Title: ETAA1, Ewing's tumor-associated antigen 1, Homo sapiens

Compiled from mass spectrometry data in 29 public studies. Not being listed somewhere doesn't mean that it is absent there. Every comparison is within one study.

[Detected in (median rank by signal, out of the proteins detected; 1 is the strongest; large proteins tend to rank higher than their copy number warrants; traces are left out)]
• LS180 cells [no. 4500 of 11000 (1 study)]
• HaCaT cells (Homo sapiens with Human alphaherpesvirus 1) [no. 4400 of 6600 (1 study)]
• RC-K8 cells [no. 5500 of 7800 (1 study)]
• TT cells [no. 5600 of 8100 (1 study)]
• COR-L24 cells [no. 5900 of 8500 (1 study)]
• induced pluripotent stem cells [no. 6400 of 9600 (1 study)]
• HEK293 cells [no. 6500 of 9800 (2 studies, 5500 to 7400)]
• embryoid bodies [no. 6500 of 9500 (1 study)]
• D283 Med cells [no. 6600 of 9600 (1 study)]
• 1321N1 cells [no. 7100 of 11000 (1 study)]

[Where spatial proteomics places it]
• nucleus [NCI-H1568 cells, NCI-H1975 cells, NCI-H2009 cells, HEK293 cells]
• nucleosol [HCC827 cells, NCI-H322 cells]

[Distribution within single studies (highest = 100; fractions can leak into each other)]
• HCC1569 cells 100, HCC1187 cells 83, HCC1937 cells 75, LCC2 cells 74, down to BT-549 cells 47
• SUM149PT cells 100, MDA-MB-157 cells 87, HCC1143 cells 65, HCC1419 cells 64, down to MCF7 cells 49

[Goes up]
• gemcitabine (20 nM, 24 h) vs untreated, in human A375 melanoma cells: 1.7-fold (n=3)
• MG132 (from 2 h after infection) vs no MG132, in vaccinia virus infection at 12 h, in human HFFF-TERT fibroblasts: 1.4-fold (n=3)
• elesclomol with CuCl2 vs vehicle (DMSO), in human HT-1080 fibrosarcoma cells: 1.5-fold (n=3)
• large cell neuroendocrine carcinoma vs adenocarcinoma, in early-stage non-small cell lung cancer tumours: 1.4-fold (n=10)

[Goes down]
• covalent PIN1 inhibitor CL41 vs DMSO, in cultured human cells: 2.1-fold (n=2)
• CB039 (24 h) vs DMSO, in human HCT-116 colon cancer cells: 1.6-fold (n=4)
• MG132 vs DMSO in cysteine-free medium, in human HEK293T cells: 2.2-fold (n=4)
• replicative senescent vs proliferative cells, in human IMR90 lung fibroblasts: 1.8-fold (n=4)
• replicative senescence vs proliferative, both treated with 8 uM Bortezomib for 4 h, in human IMR90 lung fibroblasts: 1.9-fold (n=4)
• day 8 vs day 0 of neuronal differentiation, in H9 human embryonic stem cells differentiating into induced neurons by NGN2 induction: 1.4-fold (n=2)
• day 10 vs day 0 of neuronal differentiation, in H9 human embryonic stem cells differentiating into induced neurons by NGN2 induction: 1.6-fold (n=2)
• day 12 vs day 0 of neuronal differentiation, in H9 human embryonic stem cells differentiating into induced neurons by NGN2 induction: 1.4-fold (n=2)
• day 9 of differentiation vs day 0 iPSCs, in human Ff-I01 iPSCs differentiated into hepatocyte-like cells in 2D culture: 2.8-fold (n=3)
• day 11 of differentiation vs day 0 iPSCs, in human Ff-I01 iPSCs differentiated into hepatocyte-like cells in 2D culture: 2.4-fold (n=3)
• day 13 of differentiation vs day 0 iPSCs, in human Ff-I01 iPSCs differentiated into hepatocyte-like cells in 2D culture: 3.6-fold (n=3)
• day 21 of differentiation vs day 0 iPSCs, in human Ff-I01 iPSCs differentiated into hepatocyte-like cells in 2D culture: 5.5-fold (n=3)
• differentiation for 10 days vs undifferentiated, wild type, in human SH-SY5Y neuroblastoma cells: quantified only in WT undifferentiated (n=3)

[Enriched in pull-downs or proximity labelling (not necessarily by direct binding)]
• GFP-FIP200 pull-down vs GFP alone, complete medium, in GFP-Trap pull-downs from doxycycline-induced human Flp-In T-REx 293 cells: 10-fold (n=3)
• GFP-FIP200 pull-down vs GFP alone, EBSS starvation for 2 h, in GFP-Trap pull-downs from doxycycline-induced human Flp-In T-REx 293 cells: 3.4-fold (n=3)
• BioID2-RPA1 pull-down vs parental cells without bait, untreated, in streptavidin pull-downs of biotinylated proteins from human HEK293 Flp-In T-REx cells: quantified only in RPA1 untreated (n=3)
• BioID2-RPA3 pull-down vs parental cells without bait, untreated, in streptavidin pull-downs of biotinylated proteins from human HEK293 Flp-In T-REx cells: quantified only in RPA3 untreated (n=3)
• BirA*-PHF21A pull-down vs BirA*-NLS, in streptavidin pull-downs from human HEK293T cells transiently expressing BirA* fusion proteins: quantified only in PHF21A bait (n=3)
• N3pSof probe (100 µM) vs DMSO, in probe-labelled protein enrichments from human HEK293T cells: quantified only in N3pSof 100 µM (n=4)
• N3pSof probe (200 µM) vs DMSO, in probe-labelled protein enrichments from human HEK293T cells: quantified only in N3pSof 200 µM (n=4)
• proN6pA probe (100 µM) vs DMSO, in probe-labelled protein enrichments from human HEK293T cells: quantified only in proN6pA 100 µM (n=4)

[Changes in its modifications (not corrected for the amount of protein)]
• S464 phosphorylation (Q9NY74): 30 min anti-IgM stimulation vs unstimulated, both with DMSO solvent, in human BL-2 Burkitt lymphoma cells: 1.5-fold lower (n=2)
• S553 phosphorylation (Q9NY74): DYRK1A(WT)-SFB overexpression vs parental, in human RPE-1 retinal pigment epithelial cells: 1.9-fold lower (n=4)
• S553 phosphorylation (Q9NY74): kinase-dead DYRK1A(K188R)-SFB vs wild-type DYRK1A-SFB overexpression, in human RPE-1 retinal pigment epithelial cells: 1.9-fold higher (n=4)
• S917 phosphorylation (Q9NY74): okadaic acid vs untreated, in human retinal pigment epithelial cells: 2-fold higher (n=3)